Fecal bile acids in recurrent C. difficile infection before and after fecal microbiota transplant

Stool from people with recurrent Clostridioides difficile infection was profiled for bile acids before and after they received a fecal microbiota transplant from a healthy donor. The liver secretes primary bile acids (cholic and chenodeoxycholic acid) conjugated to taurine or glycine. Gut bacteria remove these conjugates and convert primary into secondary bile acids such as deoxycholic and lithocholic acid. Antibiotic-depleted microbiota lose much of this activity, and conjugated primary bile acids such as taurocholate promote C. difficile spore germination.

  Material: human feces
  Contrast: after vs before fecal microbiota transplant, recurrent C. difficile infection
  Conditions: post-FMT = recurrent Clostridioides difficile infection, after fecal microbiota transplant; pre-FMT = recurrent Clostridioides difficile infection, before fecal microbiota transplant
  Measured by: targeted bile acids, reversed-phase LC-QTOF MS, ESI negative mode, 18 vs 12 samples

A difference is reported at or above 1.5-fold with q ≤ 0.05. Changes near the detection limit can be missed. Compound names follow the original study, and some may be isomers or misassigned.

Of 23 compounds tested, 2 were higher and 4 lower in “post-FMT” than in “pre-FMT”.

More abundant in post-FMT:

| metabolite | fold change | replicates agreeing |
| --- | --- | --- |
| Hyodeoxycholic acid | 56× | 14/14 |
| Glycodeoxycholic acid | 10× | 15/18 |

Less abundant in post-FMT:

| name | fold change | replicates agreeing |
| --- | --- | --- |
| Taurocholic acid | 35× | 14/14 |
| Taurochenodeoxycholic acid | 9.6× | 16/18 |
| Glycochenodeoxycholic acid | 5× | 14/18 |
| Glycocholic acid | 4.3× | 16/18 |

Four conjugated primary bile acids fall after transplant, taurocholic acid most of all, along with taurochenodeoxycholic, glycochenodeoxycholic and glycocholic acid. This fits restored bacterial bile salt hydrolase activity. Glycodeoxycholic acid, a conjugate of a microbially made secondary bile acid, rises, as does hyodeoxycholic acid, which shows the largest increase.